SQDG 16:0_18:2

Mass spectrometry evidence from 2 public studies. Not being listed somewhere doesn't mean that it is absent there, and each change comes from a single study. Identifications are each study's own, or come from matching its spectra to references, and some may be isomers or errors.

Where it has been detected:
• aerial parts (Arabidopsis thaliana): 1 study
• leaf (Lactuca sativa): 1 study
• leaf (Ocimum basilicum): 1 study
• aerial parts (Oryza sativa): 1 study
• aerial parts (Solanum melongena): 1 study